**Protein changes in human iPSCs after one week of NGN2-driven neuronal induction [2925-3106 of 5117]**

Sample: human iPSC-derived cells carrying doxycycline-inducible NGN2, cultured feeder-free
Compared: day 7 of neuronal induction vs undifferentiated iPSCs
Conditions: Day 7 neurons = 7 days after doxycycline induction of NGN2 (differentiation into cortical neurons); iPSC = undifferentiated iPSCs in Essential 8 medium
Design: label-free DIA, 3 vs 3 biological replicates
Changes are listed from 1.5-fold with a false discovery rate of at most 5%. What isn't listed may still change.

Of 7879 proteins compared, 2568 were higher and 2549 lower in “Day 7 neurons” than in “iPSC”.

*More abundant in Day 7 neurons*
VPS50 (Syndetin): 2.6×, 3/3 agree, q=2e-07; EFNB2 (Ephrin-B2): 2.6×, 3/3 agree, q=0.0005; CNNM2 (Metal transporter CNNM2): 2.6×, 3/3 agree, q=4e-07; SLC12A2 (Solute carrier family 12 member 2): 2.6×, 3/3 agree, q=9e-08; PPM1H (Protein phosphatase 1H): 2.6×, 3/3 agree, q=2e-06; DUSP3 (Dual specificity protein phosphatase 3): 2.6×, 3/3 agree, q=3e-05; PRDX2 (Peroxiredoxin-2): 2.6×, 3/3 agree, q=2e-08; UCHL1 (Ubiquitin carboxyl-terminal hydrolase isozyme L1): 2.6×, 3/3 agree, q=5e-08; TUBB (Tubulin beta chain): 2.6×, 3/3 agree, q=6e-09; PCDHGB5 (Protocadherin gamma-B5): 2.6×, 3/3 agree, q=3e-05; CTSA (Lysosomal protective protein): 2.6×, 3/3 agree, q=5e-07; MTMR3 (Phosphatidylinositol-3,5-bisphosphate 3-phosphatase MTMR3): 2.6×, 3/3 agree, q=1e-06; RTN3 (Reticulon-3): 2.6×, 3/3 agree, q=2e-08; ITGA7 (Integrin alpha-7): 2.6×, 3/3 agree, q=3e-07; HECTD3 (E3 ubiquitin-protein ligase HECTD3): 2.6×, 3/3 agree, q=1e-07; PTPRD (Receptor-type tyrosine-protein phosphatase delta): 2.6×, 3/3 agree, q=6e-08; RPS6KA3 (Ribosomal protein S6 kinase alpha-3): 2.6×, 3/3 agree, q=2e-08; ARL8B (ADP-ribosylation factor-like protein 8B): 2.6×, 3/3 agree, q=1e-06; DGUOK (Deoxyguanosine kinase, mitochondrial): 2.5×, 3/3 agree, q=2e-06; BORCS5 (BLOC-1-related complex subunit 5): 2.5×, 3/3 agree, q=5e-06; SLC25A25 (Mitochondrial adenyl nucleotide antiporter SLC25A25): 2.5×, 3/3 agree, q=5e-07; RHOT1 (Mitochondrial Rho GTPase 1): 2.5×, 3/3 agree, q=9e-08; SNX19 (Sorting nexin-19): 2.5×, 3/3 agree, q=2e-05; RNF123 (E3 ubiquitin-protein ligase RNF123): 2.5×, 3/3 agree, q=3e-07; RTN2 (Reticulon-2): 2.5×, 3/3 agree, q=0.0006; RPTOR (Regulatory-associated protein of mTOR): 2.5×, 3/3 agree, q=2e-07.
GAMT (Guanidinoacetate N-methyltransferase): 2.5×, 3/3 agree, q=9e-06; DEPDC5 (GATOR1 complex protein DEPDC5): 2.5×, 3/3 agree, q=0.0004; TAOK2 (Serine/threonine-protein kinase TAO2): 2.5×, 3/3 agree, q=8e-07; ACTA2 (Actin, aortic smooth muscle): 2.5×, 3/3 agree, q=2e-06; OXSR1 (Serine/threonine-protein kinase OSR1): 2.5×, 3/3 agree, q=4e-07; NPR2 (Atrial natriuretic peptide receptor 2): 2.5×, 3/3 agree, q=2e-05; FAM131B (Protein FAM131B): 2.5×, 3/3 agree, q=0.0001; CAPN2 (Calpain-2 catalytic subunit): 2.5×, 3/3 agree, q=7e-08; PHLDA1 (Pleckstrin homology-like domain family A member 1): 2.5×, 3/3 agree, q=0.0007; SRSF12 (Serine/arginine-rich splicing factor 12): 2.5×, 3/3 agree, q=2e-05; SPAST (Spastin): 2.5×, 3/3 agree, q=4e-07; APC2 (Adenomatous polyposis coli protein 2): 2.5×, 3/3 agree, q=2e-05; NIPSNAP1 (Protein NipSnap homolog 1): 2.5×, 3/3 agree, q=3e-07; PCCB (Propionyl-CoA carboxylase beta chain, mitochondrial): 2.5×, 3/3 agree, q=7e-08; RAB33B (Ras-related protein Rab-33B): 2.5×, 3/3 agree, q=0.005; TMEM68 (DGAT1/2-independent enzyme synthesizing storage lipids): 2.5×, 3/3 agree, q=8e-06; SDCCAG8 (Serologically defined colon cancer antigen 8): 2.5×, 3/3 agree, q=0.0003; TPP1 (Tripeptidyl-peptidase 1): 2.5×, 3/3 agree, q=3e-07; BCAT2 (Branched-chain-amino-acid aminotransferase, mitochondrial): 2.5×, 3/3 agree, q=3e-07; CFL2 (Cofilin-2): 2.5×, 3/3 agree, q=3e-07; BCL2L1 (Bcl-2-like protein 1): 2.5×, 3/3 agree, q=2e-07; ATP5PF (ATP synthase peripheral stalk subunit F6, mitochondrial): 2.5×, 3/3 agree, q=0.0003; DMAC2L (ATP synthase subunit s, mitochondrial): 2.5×, 3/3 agree, q=2e-06; BORCS7 (BLOC-1-related complex subunit 7): 2.5×, 3/3 agree, q=2e-07; NELL2 (Protein kinase C-binding protein NELL2): 2.5×, 3/3 agree, q=6e-06; COMMD5 (COMM domain-containing protein 5): 2.5×, 3/3 agree, q=3e-06.
COQ7 (NADPH-dependent 3-demethoxyubiquinone 3-hydroxylase, mitochondrial): 2.5×, 3/3 agree, q=5e-07; NAT14 (Probable N-acetyltransferase 14): 2.5×, 3/3 agree, q=2e-07; RABGEF1 (Rab5 GDP/GTP exchange factor): 2.5×, 3/3 agree, q=1e-07; RALY (RNA-binding protein Raly): 2.5×, 3/3 agree, q=1e-08; OXR1 (Oxidation resistance protein 1): 2.5×, 3/3 agree, q=4e-06; TMX3 (Protein disulfide-isomerase TMX3): 2.5×, 3/3 agree, q=9e-08; CASP9 (Caspase-9): 2.5×, 3/3 agree, q=4e-05; HS6ST1 (Heparan-sulfate 6-O-sulfotransferase 1): 2.5×, 3/3 agree, q=5e-05; COMMD7 (COMM domain-containing protein 7): 2.5×, 3/3 agree, q=5e-05; TMEM201 (Transmembrane protein 201): 2.5×, 3/3 agree, q=3e-06; TBC1D17 (TBC1 domain family member 17): 2.5×, 3/3 agree, q=9e-08; RP2 (Protein XRP2): 2.5×, 3/3 agree, q=5e-08; RABIF (Guanine nucleotide exchange factor MSS4): 2.5×, 3/3 agree, q=1e-06; SZT2 (KICSTOR complex protein SZT2): 2.5×, 3/3 agree, q=0.0003; SAMD8 (Sphingomyelin synthase-related protein 1): 2.5×, 2/2 agree, q=0.0001; CCDC90B (Coiled-coil domain-containing protein 90B, mitochondrial): 2.5×, 3/3 agree, q=4e-06; ELMOD2 (ELMO domain-containing protein 2): 2.5×, 3/3 agree, q=1e-07; TMEM63B (Mechanosensitive cation channel TMEM63B): 2.5×, 3/3 agree, q=1e-05; CDIPT (CDP-diacylglycerol--inositol 3-phosphatidyltransferase): 2.5×, 3/3 agree, q=3e-06; SLC25A11 (Mitochondrial 2-oxoglutarate/malate carrier protein): 2.5×, 3/3 agree, q=5e-07; HACE1 (E3 ubiquitin-protein ligase HACE1): 2.5×, 3/3 agree, q=3e-06; GRAMD4 (GRAM domain-containing protein 4): 2.5×, 3/3 agree, q=4e-05; BCAP29 (B-cell receptor-associated protein 29): 2.5×, 3/3 agree, q=2e-06; WASH3P/WASH2P (Putative WAS protein family homolog 3): 2.5×, 3/3 agree, q=3e-07; PREP (Prolyl endopeptidase): 2.5×, 3/3 agree, q=2e-08; LAMP2 (Lysosome-associated membrane glycoprotein 2): 2.5×, 3/3 agree, q=8e-08.
EXOC1 (Exocyst complex component 1): 2.5×, 3/3 agree, q=7e-08; TSC2 (Tuberin): 2.5×, 3/3 agree, q=5e-07; VPS36 (Vacuolar protein-sorting-associated protein 36): 2.5×, 3/3 agree, q=2e-07; AREL1 (Apoptosis-resistant E3 ubiquitin protein ligase 1): 2.5×, 3/3 agree, q=0.0003; PFKFB3 (6-phosphofructo-2-kinase/fructose-2,6-bisphosphatase 3): 2.5×, 3/3 agree, q=2e-05; TMED8 (Protein TMED8): 2.5×, 3/3 agree, q=4e-07; ERCC4 (DNA repair endonuclease XPF): 2.5×, 3/3 agree, q=7e-06; CLN3 (Battenin): 2.4×, 3/3 agree, q=8e-05; ARHGAP35 (Rho GTPase-activating protein 35): 2.4×, 3/3 agree, q=2e-07; ATAD2B (ATPase family AAA domain-containing protein 2B): 2.4×, 3/3 agree, q=3e-07; SMYD3 (Histone-lysine N-methyltransferase SMYD3): 2.4×, 3/3 agree, q=8e-06; DDAH1 (N(G),N(G)-dimethylarginine dimethylaminohydrolase 1): 2.4×, 3/3 agree, q=1e-06; ATP6V1D (V-type proton ATPase subunit D): 2.4×, 3/3 agree, q=9e-08.

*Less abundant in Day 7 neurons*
PHYH (Phytanoyl-CoA dioxygenase, peroxisomal): 2.3×, 3/3 agree, q=3e-05; DNAJC7 (DnaJ homolog subfamily C member 7): 2.3×, 3/3 agree, q=4e-08; ARK2N (Protein ARK2N): 2.3×, 2/2 agree, q=2e-05; CHD1 (Chromodomain-helicase-DNA-binding protein 1): 2.3×, 3/3 agree, q=3e-07; POLR1F (DNA-directed RNA polymerase I subunit RPA43): 2.3×, 3/3 agree, q=3e-05; C5orf22 (UPF0489 protein C5orf22): 2.3×, 3/3 agree, q=3e-06; PIAS4 (E3 SUMO-protein ligase PIAS4): 2.3×, 3/3 agree, q=4e-05; RPP25L (Ribonuclease P protein subunit p25-like protein): 2.3×, 2/2 agree, q=0.0003; RSU1 (Ras suppressor protein 1): 2.3×, 3/3 agree, q=3e-05; POLR2E (DNA-directed RNA polymerases I, II, and III subunit RPABC1): 2.3×, 3/3 agree, q=2e-06.
ATP5IF1 (ATPase inhibitor, mitochondrial): 2.3×, 3/3 agree, q=0.02; POLR2H (DNA-directed RNA polymerases I, II, and III subunit RPABC3): 2.3×, 3/3 agree, q=5e-06; GNA12 (Guanine nucleotide-binding protein subunit alpha-12): 2.3×, 3/3 agree, q=3e-05; ZCCHC4 (rRNA N(6)-adenosine-methyltransferase ZCCHC4): 2.3×, 3/3 agree, q=7e-05; IGSF1 (Immunoglobulin superfamily member 1): 2.3×, 3/3 agree, q=7e-05; CYB5A (Cytochrome b5): 2.3×, 3/3 agree, q=2e-07; RFX1 (MHC class II regulatory factor RFX1): 2.3×, 3/3 agree, q=1e-06; RRP12 (RRP12-like protein): 2.3×, 3/3 agree, q=3e-08; RBM17 (Splicing factor 45): 2.3×, 3/3 agree, q=8e-08; ELP5 (Elongator complex protein 5): 2.3×, 3/3 agree, q=0.0001.
HSPB1 (Heat shock protein beta-1): 2.3×, 3/3 agree, q=5e-07; TMF1 (TATA element modulatory factor): 2.3×, 3/3 agree, q=3e-06; BIRC6 (Dual E2 ubiquitin-conjugating enzyme/E3 ubiquitin-protein ligase BIRC6): 2.3×, 3/3 agree, q=1e-07; RNF213 (E3 ubiquitin-protein ligase RNF213): 2.3×, 3/3 agree, q=1e-06; BAG4 (BAG family molecular chaperone regulator 4): 2.3×, 2/2 agree, q=0.0002; ING3 (Inhibitor of growth protein 3): 2.3×, 3/3 agree, q=6e-05; HNRNPF (Heterogeneous nuclear ribonucleoprotein F): 2.3×, 3/3 agree, q=3e-07; CHCHD5 (Coiled-coil-helix-coiled-coil-helix domain-containing protein 5): 2.3×, 3/3 agree, q=2e-05; PTMA (Prothymosin alpha): 2.3×, 3/3 agree, q=0.005; CCDC9 (Coiled-coil domain-containing protein 9): 2.3×, 3/3 agree, q=8e-07.
JPT2 (Jupiter microtubule associated homolog 2): 2.3×, 3/3 agree, q=3e-07; NQO2 (Ribosyldihydronicotinamide dehydrogenase [quinone]): 2.3×, 3/3 agree, q=9e-06; PCID2 (PCI domain-containing protein 2): 2.3×, 3/3 agree, q=2e-07; RANGAP1 (Ran GTPase-activating protein 1): 2.2×, 3/3 agree, q=5e-07; APLP2 (Amyloid beta precursor like protein 2): 2.2×, 3/3 agree, q=3e-06; TXNDC5 (Thioredoxin domain-containing protein 5): 2.2×, 3/3 agree, q=2e-08; TRIM26 (Tripartite motif-containing protein 26): 2.2×, 3/3 agree, q=5e-06; KHDC4 (KH homology domain-containing protein 4): 2.2×, 3/3 agree, q=6e-05; IVNS1ABP (Influenza virus NS1A-binding protein): 2.2×, 3/3 agree, q=6e-06; CSTF2 (Cleavage stimulation factor subunit 2): 2.2×, 3/3 agree, q=3e-07.
ZNF581 (Zinc finger protein 581): 2.2×, 3/3 agree, q=0.0007; UAP1 (UDP-N-acetylhexosamine pyrophosphorylase): 2.2×, 3/3 agree, q=9e-06; RTF2 (Replication termination factor 2): 2.2×, 3/3 agree, q=7e-07; ASF1A (Histone chaperone ASF1A): 2.2×, 3/3 agree, q=1e-05; GTPBP4 (GTP-binding protein 4): 2.2×, 3/3 agree, q=2e-07; HNRNPAB (Heterogeneous nuclear ribonucleoprotein A/B): 2.2×, 3/3 agree, q=6e-07; PIAS2 (E3 SUMO-protein ligase PIAS2): 2.2×, 3/3 agree, q=2e-05; MYO1D (Unconventional myosin-Id): 2.2×, 3/3 agree, q=1e-07; LMTK2 (Serine/threonine-protein kinase LMTK2): 2.2×, 3/3 agree, q=0.0007; SMARCC1 (SWI/SNF complex subunit SMARCC1): 2.2×, 3/3 agree, q=8e-08.
FLVCR1 (Choline/ethanolamine transporter FLVCR1): 2.2×, 3/3 agree, q=3e-07; SASH1 (SAM and SH3 domain-containing protein 1): 2.2×, 3/3 agree, q=0.0003; ZNF644 (Zinc finger protein 644): 2.2×, 3/3 agree, q=6e-06; CCDC25 (Coiled-coil domain-containing protein 25): 2.2×, 3/3 agree, q=1e-06; ACO1 (Cytoplasmic aconitate hydratase): 2.2×, 3/3 agree, q=1e-07; NOL10 (Nucleolar protein 10): 2.2×, 3/3 agree, q=2e-07; RPS13 (Small ribosomal subunit protein uS15): 2.2×, 3/3 agree, q=7e-08; RPS26 (Small ribosomal subunit protein eS26): 2.2×, 3/3 agree, q=1e-06; RPA1 (Replication protein A 70 kDa DNA-binding subunit): 2.2×, 3/3 agree, q=1e-07; TRIP12 (E3 ubiquitin-protein ligase TRIP12): 2.2×, 3/3 agree, q=4e-08.
ZYX (Zyxin): 2.2×, 3/3 agree, q=1e-06; PRR12 (Proline-rich protein 12): 2.2×, 3/3 agree, q=2e-06; RPL23A (Large ribosomal subunit protein uL23): 2.2×, 3/3 agree, q=2e-07; PWP2 (Periodic tryptophan protein 2 homolog): 2.2×, 3/3 agree, q=9e-07; SAMD4B (Protein Smaug homolog 2): 2.2×, 3/3 agree, q=1e-05; TFRC (Transferrin receptor protein 1): 2.2×, 3/3 agree, q=4e-07; SFSWAP (Splicing factor, suppressor of white-apricot homolog): 2.2×, 3/3 agree, q=7e-06; RPL31 (Large ribosomal subunit protein eL31): 2.2×, 3/3 agree, q=3e-08; FAH (Fumarylacetoacetase): 2.2×, 3/3 agree, q=2e-05; DMAC1 (Distal membrane-arm assembly complex protein 1): 2.2×, 3/3 agree, q=2e-05.
GABRA3 (Gamma-aminobutyric acid receptor subunit alpha-3): 2.2×, 3/3 agree, q=7e-05; CLINT1 (Clathrin interactor 1): 2.2×, 3/3 agree, q=1e-07; ACD (Adrenocortical dysplasia protein homolog): 2.2×, 3/3 agree, q=4e-05; SMIM12 (Small integral membrane protein 12): 2.2×, 3/3 agree, q=3e-05; GTF2E1 (General transcription factor IIE subunit 1): 2.2×, 3/3 agree, q=8e-07; RSL1D1 (Ribosomal L1 domain-containing protein 1): 2.2×, 3/3 agree, q=8e-08; ZMYM4 (Zinc finger MYM-type protein 4): 2.2×, 3/3 agree, q=9e-08; IPO5 (Importin-5): 2.2×, 3/3 agree, q=8e-08; ZC3H3 (Zinc finger CCCH domain-containing protein 3): 2.2×, 3/3 agree, q=0.0002; ZFHX2 (Zinc finger homeobox protein 2): 2.2×, 3/3 agree, q=6e-05.
NUDC (Nuclear migration protein nudC): 2.2×, 3/3 agree, q=3e-07; PSAT1 (Phosphoserine aminotransferase): 2.2×, 3/3 agree, q=7e-08; DDX28 (Probable ATP-dependent RNA helicase DDX28): 2.2×, 3/3 agree, q=1e-06; MRM3 (rRNA methyltransferase 3, mitochondrial): 2.2×, 3/3 agree, q=3e-05; PNP (Purine nucleoside phosphorylase): 2.2×, 3/3 agree, q=1e-07; NFYC (Nuclear transcription factor Y subunit gamma): 2.2×, 3/3 agree, q=1e-07; ERI1 (3'-5' exoribonuclease 1): 2.2×, 3/3 agree, q=7e-06; CTSC (Dipeptidyl peptidase 1): 2.2×, 3/3 agree, q=1e-07; NOC2L (Nucleolar complex protein 2 homolog): 2.2×, 3/3 agree, q=2e-07; TCEAL2 (Transcription elongation factor A protein-like 2): 2.2×, 3/3 agree, q=1e-06.
RPL38 (Large ribosomal subunit protein eL38): 2.2×, 3/3 agree, q=3e-06.